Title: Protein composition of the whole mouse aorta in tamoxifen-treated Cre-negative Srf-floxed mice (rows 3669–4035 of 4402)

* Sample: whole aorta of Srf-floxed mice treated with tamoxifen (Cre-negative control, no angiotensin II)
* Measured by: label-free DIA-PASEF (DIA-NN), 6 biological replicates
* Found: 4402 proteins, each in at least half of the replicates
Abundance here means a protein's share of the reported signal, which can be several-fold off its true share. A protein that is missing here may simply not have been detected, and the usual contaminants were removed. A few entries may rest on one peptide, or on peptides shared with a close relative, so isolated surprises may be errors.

* Rras2 Ras-related protein R-Ras2: 15 ppm
* Dnajc25 DnaJ homolog subfamily C member 25: 15 ppm
* Baz1b Tyrosine-protein kinase BAZ1B: 15 ppm, found in 4 of 6
* Crtc3 CREB-regulated transcription coactivator 3: 15 ppm, found in 5 of 6
* Plekha2 Pleckstrin homology domain-containing family A member 2: 15 ppm
* Gys1 Glycogen [starch] synthase, muscle: 15 ppm
* Serpina3m Serine protease inhibitor A3M: 15 ppm, found in 3 of 6
* Alox5 Polyunsaturated fatty acid 5-lipoxygenase: 15 ppm, found in 5 of 6
* Cars1 Cysteine--tRNA ligase, cytoplasmic: 15 ppm
* Thoc5 THO complex subunit 5 homolog: 15 ppm
* Cyld Ubiquitin carboxyl-terminal hydrolase CYLD: 15 ppm, found in 3 of 6
* Nelfe Negative elongation factor E: 15 ppm, found in 5 of 6
* Vps53 Vacuolar protein sorting-associated protein 53 homolog: 15 ppm, found in 5 of 6
* Dcun1d5 DCN1-like protein 5: 15 ppm, found in 5 of 6
* Mbnl2 Muscleblind-like protein 2: 15 ppm
* Tle3 Transducin-like enhancer protein 3: 15 ppm, found in 5 of 6
* Mrps17 Small ribosomal subunit protein uS17m: 15 ppm
* Optn Optineurin: 15 ppm
* Nudt18 8-oxo-dGDP phosphatase NUDT18: 15 ppm
* Gp9 Platelet glycoprotein IX: 15 ppm, found in 3 of 6
* Gab2 GRB2-associated-binding protein 2: 15 ppm, found in 4 of 6
* Fez2 Fasciculation and elongation protein zeta-2: 15 ppm
* Nfic Nuclear factor 1 C-type: 15 ppm
* Hbs1l HBS1-like protein: 15 ppm
* Pum2 Pumilio homolog 2: 15 ppm, found in 5 of 6
* Itgb2 Integrin beta-2: 15 ppm
* Ubqln1 Ubiquilin-1: 15 ppm, found in 4 of 6
* Use1 Vesicle transport protein USE1: 15 ppm, found in 5 of 6
* Megf6 Multiple epidermal growth factor-like domains protein 6: 15 ppm
* Tapt1 Transmembrane anterior posterior transformation protein 1: 15 ppm, found in 4 of 6
* Igha Isoform of A0A0A6YXW6, Immunoglobulin heavy constant alpha: 15 ppm
* Otulin Ubiquitin thioesterase otulin: 15 ppm, found in 5 of 6
* Hacl1 2-hydroxyacyl-CoA lyase 1: 15 ppm
* Arap1 Arf-GAP with Rho-GAP domain, ANK repeat and PH domain-containing protein 1: 15 ppm
* Pde4a 3',5'-cyclic-AMP phosphodiesterase 4A: 14 ppm, found in 5 of 6
* Otud7b OTU domain-containing protein 7B: 14 ppm
* Dhx29 ATP-dependent RNA helicase DHX29: 14 ppm
* Lrrc8a Volume-regulated anion channel subunit LRRC8A: 14 ppm
* Tbc1d2b TBC1 domain family member 2B: 14 ppm
* Semg1 Semenogelin 1: 14 ppm, found in 3 of 6
* Rpa1 Replication protein A 70 kDa DNA-binding subunit: 14 ppm
* Pld1 Phospholipase D1: 14 ppm
* Impact Protein IMPACT: 14 ppm
* Rbm10 RNA-binding protein 10: 14 ppm
* Sike1 Suppressor of IKBKE 1: 14 ppm
* Synj2 Synaptojanin-2: 14 ppm
* Fut8 Alpha-(1,6)-fucosyltransferase: 14 ppm, found in 5 of 6
* Sema5a Semaphorin-5A: 14 ppm
* Timm29 Mitochondrial import inner membrane translocase subunit Tim29: 14 ppm, found in 5 of 6
* Wwp2 NEDD4-like E3 ubiquitin-protein ligase WWP2: 14 ppm
* Omd Osteomodulin: 14 ppm, found in 5 of 6
* Letmd1 LETM1 domain-containing protein 1: 14 ppm
* Bcas2 Pre-mRNA-splicing factor SPF27: 14 ppm
* Ints3 Integrator complex subunit 3: 14 ppm
* Dhx36 ATP-dependent DNA/RNA helicase DHX36: 14 ppm, found in 4 of 6
* Mia2 Melanoma inhibitory activity protein 2: 14 ppm
* Sbf2 Myotubularin-related protein 13: 14 ppm
* Pde6d Retinal rod rhodopsin-sensitive cGMP 3',5'-cyclic phosphodiesterase subunit delta: 14 ppm
* Thoc6 THO complex subunit 6 homolog: 14 ppm, found in 5 of 6
* Ecsit Evolutionarily conserved signaling intermediate in Toll pathway, mitochondrial: 14 ppm
* Sf3b5 Splicing factor 3B subunit 5: 14 ppm, found in 5 of 6
* Ighg1 Ig gamma-1 chain C region secreted form: 14 ppm, found in 3 of 6
* Abhd10 Palmitoyl-protein thioesterase ABHD10, mitochondrial: 14 ppm, found in 4 of 6
* Mrps27 Small ribosomal subunit protein mS27: 14 ppm, found in 4 of 6
* Kdm1a Lysine-specific histone demethylase 1A: 14 ppm, found in 5 of 6
* Ppp4r3a Serine/threonine-protein phosphatase 4 regulatory subunit 3A: 14 ppm
* Nub1 NEDD8 ultimate buster 1: 14 ppm, found in 5 of 6
* Zbtb16 Zinc finger and BTB domain-containing 16: 14 ppm
* Ublcp1 Ubiquitin-like domain-containing CTD phosphatase 1: 14 ppm, found in 5 of 6
* Inpp5k Inositol polyphosphate 5-phosphatase K: 14 ppm
* Sema3d Semaphorin-3D: 14 ppm, found in 3 of 6
* Igtp Immunity-related GTPase family M protein 3: 14 ppm, found in 4 of 6
* Cacna1c Voltage-dependent L-type calcium channel subunit alpha-1C: 14 ppm
* Dap3 Small ribosomal subunit protein mS29: 14 ppm
* Ndufaf4 NADH dehydrogenase [ubiquinone] 1 alpha subcomplex assembly factor 4: 14 ppm, found in 5 of 6
* Gfpt2 Glutamine--fructose-6-phosphate aminotransferase [isomerizing] 2: 14 ppm
* Prkn E3 ubiquitin-protein ligase parkin: 14 ppm, found in 5 of 6
* Synj1 Synaptojanin-1: 14 ppm, found in 5 of 6
* Rad50 DNA repair protein RAD50: 14 ppm, found in 5 of 6
* Faf1 FAS-associated factor 1: 14 ppm
* P3h3 Prolyl 3-hydroxylase 3: 14 ppm, found in 5 of 6
* Sephs1 Selenide, water dikinase 1: 14 ppm
* Nf2 Merlin: 14 ppm, found in 3 of 6
* Bcr Breakpoint cluster region protein: 14 ppm
* Ctbs Di-N-acetylchitobiase: 14 ppm, found in 5 of 6
* Ppfibp2 Liprin-beta-2: 14 ppm
* Plekha5 Isoform of E9Q6H8, Pleckstrin homology domain-containing, family A member 5: 14 ppm
* Fam136a Protein FAM136A: 14 ppm
* Kera Keratocan: 14 ppm, found in 4 of 6
* Fscn1 Fascin: 14 ppm, found in 5 of 6
* Aspscr1 Tether containing UBX domain for GLUT4: 14 ppm
* Tgfb1 Transforming growth factor beta-1 proprotein: 14 ppm, found in 5 of 6
* Jchain Immunoglobulin J chain: 14 ppm, found in 4 of 6
* Sgpp1 Sphingosine-1-phosphate phosphatase 1: 14 ppm, found in 4 of 6
* Pdzd11 PDZ domain-containing protein 11: 14 ppm
* Plat Tissue-type plasminogen activator: 14 ppm, found in 4 of 6
* Hmgb3 High mobility group protein B3: 14 ppm, found in 5 of 6
* Grn Progranulin: 14 ppm
* Tsen34 tRNA-splicing endonuclease subunit Sen34: 14 ppm, found in 5 of 6
* Rbm26 RNA-binding protein 26: 14 ppm, found in 5 of 6
* Myom1 Myomesin-1: 14 ppm
* Nup35 Nucleoporin NUP35: 14 ppm
* Rel Proto-oncogene c-Rel: 14 ppm
* Son Protein SON: 14 ppm, found in 5 of 6
* Ring1 E3 ubiquitin-protein ligase RING1: 14 ppm
* Prkaca cAMP-dependent protein kinase catalytic subunit alpha: 13 ppm, found in 5 of 6
* Atp6v1e1 V-type proton ATPase subunit E 1: 13 ppm
* Pkhd1l1 Fibrocystin-L: 13 ppm, found in 3 of 6
* Cpeb4 Cytoplasmic polyadenylation element-binding protein 4: 13 ppm, found in 5 of 6
* Ubqln2 Ubiquilin-2: 13 ppm, found in 4 of 6
* Igkv10-96 Immunoglobulin kappa variable 10-96: 13 ppm, found in 3 of 6
* Cttnbp2nl CTTNBP2 N-terminal-like protein: 13 ppm
* Rnf213 E3 ubiquitin-protein ligase RNF213: 13 ppm
* Ddi2 Protein DDI1 homolog 2: 13 ppm
* Tbxas1 Thromboxane-A synthase: 13 ppm, found in 3 of 6
* Polr2b DNA-directed RNA polymerase II subunit RPB2: 13 ppm
* Rtn2 Reticulon-2: 13 ppm, found in 5 of 6
* Klk10 Kallikrein j: 13 ppm, found in 5 of 6
* Pde1a Dual specificity calcium/calmodulin-dependent 3',5'-cyclic nucleotide phosphodiesterase 1A: 13 ppm, found in 5 of 6
* Man2b2 Epididymis-specific alpha-mannosidase: 13 ppm
* Gbp6 Guanylate-binding protein 6: 13 ppm, found in 5 of 6
* Dnajb12 DnaJ homolog subfamily B member 12: 13 ppm
* Fam20b Glycosaminoglycan xylosylkinase: 13 ppm, found in 5 of 6
* Rchy1 RING finger and CHY zinc finger domain-containing protein 1: 13 ppm
* Cnksr3 Connector enhancer of kinase suppressor of ras 3: 13 ppm, found in 5 of 6
* Srl Sarcalumenin: 13 ppm, found in 4 of 6
* Zc3h7b Zinc finger CCCH type-containing 7B: 13 ppm
* Ufm1 Ubiquitin-fold modifier 1: 13 ppm, found in 4 of 6
* Txnl4a Thioredoxin-like protein 4A: 13 ppm
* Dpp9 Dipeptidyl peptidase 9: 13 ppm, found in 5 of 6
* Igsf3 Immunoglobulin superfamily member 3: 13 ppm
* Man1a1 Mannosyl-oligosaccharide 1,2-alpha-mannosidase IA: 13 ppm
* P33monox Putative monooxygenase p33MONOX: 13 ppm, found in 5 of 6
* Trip11 Thyroid hormone receptor interactor 11: 13 ppm
* Mark2 Serine/threonine-protein kinase MARK2: 13 ppm
* Trim32 E3 ubiquitin-protein ligase TRIM32: 13 ppm
* Ogfod3 2-oxoglutarate and iron-dependent oxygenase domain-containing protein 3: 13 ppm, found in 5 of 6
* Wbp11 WW domain-binding protein 11: 13 ppm, found in 3 of 6
* Xab2 Pre-mRNA-splicing factor SYF1: 13 ppm
* Mta1 Metastasis-associated protein MTA1: 13 ppm, found in 5 of 6
* Tra2a Transformer-2 protein homolog alpha: 13 ppm
* Nmt2 Glycylpeptide N-tetradecanoyltransferase 2: 13 ppm, found in 4 of 6
* Epb41l3 Band 4.1-like protein 3: 13 ppm
* Snrpg Small nuclear ribonucleoprotein G: 13 ppm
* Strada STE20-related kinase adapter protein alpha: 13 ppm, found in 3 of 6
* Guk1 Guanylate kinase: 13 ppm
* Top3b DNA topoisomerase 3-beta-1: 13 ppm
* Mpi Mannose-6-phosphate isomerase: 13 ppm
* Slc8a1 Sodium/calcium exchanger 1: 13 ppm, found in 5 of 6
* Rai14 Ankycorbin: 13 ppm, found in 3 of 6
* Hsd11b1 11-beta-hydroxysteroid dehydrogenase 1: 13 ppm, found in 5 of 6
* Gng7 Guanine nucleotide-binding protein G(I)/G(S)/G(O) subunit gamma-7: 13 ppm
* Pbx1 Pre-B-cell leukemia transcription factor 1: 13 ppm
* Ces1f Carboxylesterase 1F: 13 ppm, found in 3 of 6
* Rnaseh2c Ribonuclease H2 subunit C: 13 ppm
* Elmod2 ELMO domain-containing protein 2: 13 ppm
* Cnmd Leukocyte cell-derived chemotaxin 1: 13 ppm
* Cntfr Ciliary neurotrophic factor receptor subunit alpha: 13 ppm, found in 5 of 6
* Fkbp14 Peptidyl-prolyl cis-trans isomerase FKBP14: 13 ppm, found in 5 of 6
* Sesn1 Sestrin-1: 13 ppm
* Extl2 Exostosin-like 2: 13 ppm, found in 4 of 6
* Klc3 Kinesin light chain 3: 13 ppm, found in 3 of 6
* Cdc40 Pre-mRNA-processing factor 17: 13 ppm
* Bmp3 Bone morphogenetic protein 3: 13 ppm
* Tor3a Torsin-3A: 13 ppm, found in 3 of 6
* Tomm40l Mitochondrial import receptor subunit TOM40B: 13 ppm
* Orm1 Alpha-1-acid glycoprotein 1: 13 ppm, found in 4 of 6
* Gpr39 G-protein coupled receptor 39: 13 ppm, found in 4 of 6
* Wdr81 WD repeat-containing protein 81: 13 ppm, found in 4 of 6
* Pfdn5 Prefoldin subunit 5: 13 ppm
* Frg1 Protein FRG1: 12 ppm, found in 5 of 6
* Itpr3 Inositol 1,4,5-trisphosphate-gated calcium channel ITPR3: 12 ppm
* Syne3 Nesprin-3: 12 ppm
* Hbq1b Globin d1: 12 ppm, found in 4 of 6
* Mad1l1 Mitotic spindle assembly checkpoint protein MAD1: 12 ppm
* Cnnm3 Metal transporter CNNM3: 12 ppm
* Hexa Beta-hexosaminidase subunit alpha: 12 ppm
* Stau1 Double-stranded RNA-binding protein Staufen homolog 1: 12 ppm
* Fam114a2 Protein FAM114A2: 12 ppm, found in 5 of 6
* Cyp2f2 Cytochrome P450 2F2: 12 ppm, found in 5 of 6
* Tgfb2 Transforming growth factor beta-2 proprotein: 12 ppm
* Thtpa Thiamine-triphosphatase: 12 ppm, found in 3 of 6
* Crocc Rootletin: 12 ppm, found in 5 of 6
* Akt1s1 Proline-rich AKT1 substrate 1: 12 ppm, found in 3 of 6
* Cemip2 Cell surface hyaluronidase: 12 ppm
* Mms19 MMS19 nucleotide excision repair protein homolog: 12 ppm
* Rabep2 Rab GTPase-binding effector protein 2: 12 ppm
* Gtf3c3 General transcription factor IIIC, polypeptide 3: 12 ppm
* Eif4ebp2 Eukaryotic translation initiation factor 4E-binding protein 2: 12 ppm
* Aimp2 Aminoacyl tRNA synthase complex-interacting multifunctional protein 2: 12 ppm, found in 5 of 6
* Arid1b AT-rich interactive domain-containing protein 1B: 12 ppm, found in 3 of 6
* Mboat7 Membrane-bound acylglycerophosphatidylinositol O-acyltransferase MBOAT7: 12 ppm
* Mrpl28 Large ribosomal subunit protein bL28m: 12 ppm, found in 4 of 6
* Aqr RNA helicase aquarius: 12 ppm, found in 5 of 6
* Fer Tyrosine-protein kinase Fer: 12 ppm
* Gask1b Golgi-associated kinase 1B: 12 ppm
* Abraxas2 BRISC complex subunit Abraxas 2: 12 ppm
* Neo1 Neogenin: 12 ppm, found in 4 of 6
* Col16a1 Collagen alpha-1(XVI) chain: 12 ppm, found in 4 of 6
* Cfdp1 Craniofacial development protein 1: 12 ppm, found in 4 of 6
* Nubp1 Cytosolic Fe-S cluster assembly factor NUBP1: 12 ppm, found in 4 of 6
* Crnkl1 Crooked neck-like protein 1: 12 ppm
* Prnp Major prion protein: 12 ppm, found in 5 of 6
* Tial1 Nucleolysin TIAR: 12 ppm, found in 3 of 6
* Dkc1 H/ACA ribonucleoprotein complex subunit DKC1: 12 ppm, found in 5 of 6
* Dhx30 ATP-dependent RNA helicase DHX30: 12 ppm, found in 5 of 6
* Sytl4 Synaptotagmin-like protein 4: 12 ppm
* Lix1l LIX1-like protein: 12 ppm, found in 3 of 6
* Ap1s1 AP-1 complex subunit sigma-1A: 12 ppm
* Sdf2 Stromal cell-derived factor 2: 12 ppm, found in 5 of 6
* Nradd Death domain-containing membrane protein NRADD: 12 ppm, found in 3 of 6
* Arhgap45 Rho GTPase-activating protein 45: 12 ppm, found in 3 of 6
* Spg21 Maspardin: 12 ppm, found in 3 of 6
* Zfand6 AN1-type zinc finger protein 6: 12 ppm
* Tyw3 tRNA wybutosine-synthesizing protein 3 homolog: 12 ppm
* Pcid2 PCI domain-containing protein 2: 12 ppm, found in 5 of 6
* Brd4 Bromodomain-containing protein 4: 12 ppm, found in 5 of 6
* Snap29 Synaptosomal-associated protein 29: 12 ppm
* Eif2ak4 eIF-2-alpha kinase GCN2: 12 ppm, found in 4 of 6
* Ubl3 Ubiquitin-like protein 3: 12 ppm, found in 5 of 6
* Frzb Secreted frizzled-related protein 3: 12 ppm, found in 5 of 6
* Tnmd Tenomodulin: 12 ppm, found in 4 of 6
* Lsm2 U6 snRNA-associated Sm-like protein LSm2: 12 ppm
* Plch1 1-phosphatidylinositol 4,5-bisphosphate phosphodiesterase eta-1: 12 ppm, found in 3 of 6
* Pxdc1 PX domain-containing protein 1: 12 ppm, found in 5 of 6
* Endog Endonuclease G, mitochondrial: 12 ppm, found in 5 of 6
* Ikbkb Inhibitor of nuclear factor kappa-B kinase subunit beta: 11 ppm
* Ilvbl 2-hydroxyacyl-CoA lyase 2: 11 ppm
* Il1rap Interleukin-1 receptor accessory protein: 11 ppm
* Arih2 E3 ubiquitin-protein ligase ARIH2: 11 ppm, found in 5 of 6
* Prp4k Serine/threonine-protein kinase PRP4 homolog: 11 ppm, found in 5 of 6
* Dhodh Dihydroorotate dehydrogenase (quinone), mitochondrial: 11 ppm, found in 5 of 6
* Tax1bp1 Tax1-binding protein 1 homolog: 11 ppm
* Grcc10 Protein C10: 11 ppm, found in 5 of 6
* Cfap418 Cilia- and flagella-associated protein 418: 11 ppm
* Agpat5 1-acyl-sn-glycerol-3-phosphate acyltransferase epsilon: 11 ppm, found in 5 of 6
* Olfml2b Olfactomedin-like protein 2B: 11 ppm
* Braf Serine/threonine-protein kinase B-raf: 11 ppm
* Ube2f NEDD8-conjugating enzyme UBE2F: 11 ppm
* Arhgef6 Rho guanine nucleotide exchange factor 6: 11 ppm, found in 4 of 6
* Sfxn5 Sideroflexin-5: 11 ppm
* Carmil1 F-actin-uncapping protein LRRC16A: 11 ppm, found in 4 of 6
* Mvk Mevalonate kinase: 11 ppm, found in 4 of 6
* Ccdc25 Coiled-coil domain-containing protein 25: 11 ppm, found in 4 of 6
* Fas Tumor necrosis factor receptor superfamily member 6: 11 ppm, found in 5 of 6
* Larp7 La-related protein 7: 11 ppm
* Ramp1 Receptor activity-modifying protein 1: 11 ppm, found in 4 of 6
* Parvb Beta-parvin: 11 ppm, found in 3 of 6
* Gne Bifunctional UDP-N-acetylglucosamine 2-epimerase/N-acetylmannosamine kinase: 11 ppm
* Stx18 Syntaxin-18: 11 ppm
* Lypla2 Acyl-protein thioesterase 2: 11 ppm, found in 5 of 6
* Rabl6 Rab-like protein 6: 11 ppm, found in 5 of 6
* Ifi211 Interferon-activable protein 211: 11 ppm
* Dmac2l ATP synthase subunit s, mitochondrial: 11 ppm, found in 5 of 6
* Adcy7 Adenylate cyclase type 7: 11 ppm, found in 5 of 6
* Akt3 RAC-gamma serine/threonine-protein kinase: 11 ppm
* Hrc Histidine-rich calcium-binding protein: 11 ppm
* Srpk2 SRSF protein kinase 2: 11 ppm, found in 4 of 6
* Usp10 Ubiquitin carboxyl-terminal hydrolase 10: 11 ppm
* Igkv8-24 Immunoglobulin kappa chain variable 8-24: 11 ppm, found in 4 of 6
* Septin4 Septin-4: 11 ppm
* Rab3a Ras-related protein Rab-3A: 11 ppm, found in 5 of 6
* Hspb2 Heat shock protein beta-2: 11 ppm, found in 4 of 6
* Ccdc6 Coiled-coil domain-containing protein 6: 11 ppm
* Map4k5 Mitogen-activated protein kinase kinase kinase kinase 5: 11 ppm, found in 5 of 6
* Lactb Serine beta-lactamase-like protein LACTB, mitochondrial: 11 ppm, found in 4 of 6
* Pex11b Peroxisomal membrane protein 11B: 11 ppm, found in 5 of 6
* Cyp27a1 Sterol 26-hydroxylase, mitochondrial: 11 ppm
* Ppp1r13l RelA-associated inhibitor: 11 ppm
* Inpp1 Inositol polyphosphate 1-phosphatase: 11 ppm
* Ryr2 Ryanodine receptor 2: 11 ppm, found in 5 of 6
* Acss3 Acyl-CoA synthetase short-chain family member 3, mitochondrial: 11 ppm
* Cd300ld3 CMRF35-like molecule 3: 11 ppm, found in 5 of 6
* Atrx Transcriptional regulator ATRX: 11 ppm, found in 4 of 6
* Bcap29 B-cell receptor-associated protein 29: 11 ppm, found in 5 of 6
* Rgs7 Regulator of G-protein signaling 7: 11 ppm, found in 4 of 6
* Serpinb8 Serpin B8: 11 ppm, found in 4 of 6
* Pik3c3 Phosphatidylinositol 3-kinase catalytic subunit type 3: 11 ppm, found in 4 of 6
* Ryr3 Ryanodine receptor 3: 11 ppm, found in 4 of 6
* Ostc Oligosaccharyltransferase complex subunit OSTC: 11 ppm
* Pycard Apoptosis-associated speck-like protein containing a CARD: 11 ppm, found in 4 of 6
* Entpd5 Ectonucleoside triphosphate diphosphohydrolase 5: 11 ppm, found in 5 of 6
* Myo5a Unconventional myosin-Va: 11 ppm, found in 4 of 6
* Xpr1 Solute carrier family 53 member 1: 11 ppm
* Gstz1 Maleylacetoacetate isomerase: 11 ppm
* Tmem87b Transmembrane protein 87B: 11 ppm, found in 3 of 6
* Chmp2b Charged multivesicular body protein 2b: 11 ppm
* Tmem161a Transmembrane protein 161A: 11 ppm, found in 4 of 6
* Efnb2 Ephrin-B2: 11 ppm, found in 3 of 6
* Irf2bp2 Interferon regulatory factor 2-binding protein 2: 11 ppm
* Rhot2 Mitochondrial Rho GTPase 2: 10 ppm, found in 5 of 6
* Rac2 Ras-related C3 botulinum toxin substrate 2: 10 ppm, found in 5 of 6
* Atg16l1 Autophagy-related protein 16-1: 10 ppm, found in 5 of 6
* Crispld2 Cysteine-rich secretory protein LCCL domain-containing 2: 10 ppm
* Birc6 Dual E2 ubiquitin-conjugating enzyme/E3 ubiquitin-protein ligase BIRC6: 10 ppm
* Dis3l2 DIS3-like exonuclease 2: 10 ppm
* Tspan6 Tetraspanin-6: 10 ppm
* Arid1a AT-rich interactive domain-containing protein 1A: 10 ppm
* Sympk Symplekin: 10 ppm, found in 5 of 6
* Cdc5l Cell division cycle 5-like protein: 10 ppm, found in 5 of 6
* Nacad NAC-alpha domain-containing protein 1: 10 ppm
* Trim3 Tripartite motif-containing protein 3: 10 ppm, found in 5 of 6
* Sacs Sacsin: 10 ppm, found in 4 of 6
* Exosc5 Exosome complex component RRP46: 10 ppm
* Srpk1 SRSF protein kinase 1: 10 ppm
* Arl6ip1 ADP-ribosylation factor-like protein 6-interacting protein 1: 10 ppm, found in 5 of 6
* Sgpl1 Sphingosine-1-phosphate lyase 1: 10 ppm
* Commd8 COMM domain-containing protein 8: 10 ppm, found in 5 of 6
* Sypl1 Synaptophysin-like protein 1: 10 ppm, found in 4 of 6
* Dtnbp1 Dysbindin: 10 ppm, found in 5 of 6
* Itm2c Integral membrane protein 2C: 10 ppm
* Inca1 Protein INCA1: 10 ppm, found in 3 of 6
* A1bg Alpha-1B-glycoprotein: 10 ppm, found in 3 of 6
* Stx6 Syntaxin-6: 10 ppm, found in 4 of 6
* Tex2 Testis-expressed protein 2: 10 ppm, found in 5 of 6
* Osbpl9 Oxysterol-binding protein-related protein 9: 10 ppm
* Atp1b2 Sodium/potassium-transporting ATPase subunit beta-2: 10 ppm
* Pds5a Sister chromatid cohesion protein PDS5 homolog A: 10 ppm, found in 5 of 6
* Kcnmb1 Calcium-activated potassium channel subunit beta-1: 10 ppm
* Cep170 Centrosomal protein of 170 kDa: 10 ppm
* Svs5 Seminal vesicle secretory protein 5: 10 ppm, found in 3 of 6
* Ube2b Ubiquitin-conjugating enzyme E2 B: 10 ppm, found in 5 of 6
* Abcg2 Broad substrate specificity ATP-binding cassette transporter ABCG2: 10 ppm, found in 5 of 6
* Ylpm1 YLP motif-containing protein 1: 10 ppm
* Bbs1 BBSome complex member BBS1: 10 ppm, found in 4 of 6
* Tubb3 Tubulin beta-3 chain: 10 ppm, found in 5 of 6
* Ldlrad3 Low-density lipoprotein receptor class A domain-containing protein 3: 10 ppm, found in 4 of 6
* Rnf139 E3 ubiquitin-protein ligase RNF139: 10 ppm, found in 3 of 6
* Zfr Zinc finger RNA-binding protein: 10 ppm
* Yars2 Tyrosine--tRNA ligase, mitochondrial: 9.9 ppm, found in 3 of 6
* Tnfaip8 Tumor necrosis factor alpha-induced protein 8: 9.9 ppm, found in 3 of 6
* Clec10a C-type lectin domain family 10 member A: 9.9 ppm, found in 4 of 6
* Iba57 Iron-sulfur cluster assembly factor IBA57, mitochondrial: 9.9 ppm
* Dus3l Isoform of Q91XI1, tRNA-dihydrouridine(47) synthase: 9.9 ppm
* Mrps6 Small ribosomal subunit protein bS6m: 9.9 ppm, found in 3 of 6
* Stk17b Serine/threonine-protein kinase 17B: 9.9 ppm
* Xrcc5 X-ray repair cross-complementing protein 5: 9.9 ppm, found in 4 of 6
* Alg14 UDP-N-acetylglucosamine transferase subunit ALG14: 9.9 ppm
* Meak7 MTOR-associated protein MEAK7: 9.9 ppm, found in 5 of 6
* Sf1 Splicing factor 1: 9.9 ppm
* Ube4b Ubiquitin conjugation factor E4 B: 9.8 ppm, found in 4 of 6
* Q3TQI7 Splicing factor C9orf78 homolog: 9.8 ppm, found in 4 of 6
* Usp39 Ubiquitin carboxyl-terminal hydrolase 39: 9.8 ppm, found in 5 of 6
* Elp6 Elongator complex protein 6: 9.8 ppm, found in 5 of 6
* Rgp1 RAB6A-GEF complex partner protein 2: 9.8 ppm, found in 5 of 6
* Jund Transcription factor JunD: 9.8 ppm, found in 5 of 6
* Mtmr6 Phosphatidylinositol-3,5-bisphosphate 3-phosphatase MTMR6: 9.8 ppm, found in 4 of 6
* Bcas3 BCAS3 microtubule associated cell migration factor: 9.8 ppm
* Fam107b Protein FAM107B: 9.7 ppm, found in 5 of 6
* Rnf14 E3 ubiquitin-protein ligase RNF14: 9.7 ppm, found in 4 of 6
* Slc38a10 Solute carrier family 38 member 10: 9.7 ppm, found in 3 of 6
* Srsf10 Serine/arginine-rich splicing factor 10: 9.7 ppm
* Drap1 Dr1-associated corepressor: 9.7 ppm, found in 5 of 6
* Slc2a3 Solute carrier family 2, facilitated glucose transporter member 3: 9.6 ppm, found in 4 of 6
* Appl2 DCC-interacting protein 13-beta: 9.6 ppm
* Mtmr2 Phosphatidylinositol-3,5-bisphosphate 3-phosphatase MTMR2: 9.6 ppm
* Cyrib CYFIP-related Rac1 interactor B: 9.6 ppm
* Lgals8 Galectin-8: 9.6 ppm, found in 5 of 6
* Slfn5 Schlafen family member 5: 9.6 ppm
* Tspan7 Tetraspanin-7: 9.5 ppm
* Naa25 N-alpha-acetyltransferase 25, NatB auxiliary subunit: 9.5 ppm, found in 4 of 6
* P3h2 Prolyl 3-hydroxylase 2: 9.5 ppm, found in 5 of 6
* Akap11 A kinase (PRKA) anchor protein 11: 9.5 ppm, found in 4 of 6
* Scaf4 SR-related and CTD-associated factor 4: 9.5 ppm, found in 5 of 6
* Dock9 Dedicator of cytokinesis protein 9: 9.5 ppm
* Mib1 E3 ubiquitin-protein ligase MIB1: 9.5 ppm, found in 4 of 6
* Kifbp KIF-binding protein: 9.5 ppm, found in 5 of 6